Title: Adcy2, Adenylate cyclase type 2 in Rattus norvegicus [P26769]

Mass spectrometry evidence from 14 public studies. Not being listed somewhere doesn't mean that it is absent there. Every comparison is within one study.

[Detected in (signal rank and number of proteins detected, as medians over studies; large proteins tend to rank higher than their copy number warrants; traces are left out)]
• lateral septum [#1700 of 3800 (1 study)]
• brain [#2300 of 3900 (3 studies, 2000 to 2900)]
• hippocampus [#2700 of 5200 (6 studies, 2000 to 4200)]
• frontal cortex [#2900 of 5800 (2 studies, 2600 to 3300)]
• medial amygdala [#2700 of 4500 (1 study)]

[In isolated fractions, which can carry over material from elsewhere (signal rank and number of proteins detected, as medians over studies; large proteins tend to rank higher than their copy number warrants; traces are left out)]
• L6 myoblasts, membranes [#1600 of 6200 (1 study)]
• frontal cortex, synaptosomes [#2000 of 6700 (1 study)]

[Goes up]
• membrane-enriched fraction of rat L6 myoblast cell line differentiated into myotubes; 3 days of differentiation vs undifferentiated myoblasts: 1.4-fold (n=3)
• membrane-enriched fraction of rat L6 myoblast cell line differentiated into myotubes; 7-day myotubes vs undifferentiated myoblasts: 1.6-fold (n=3)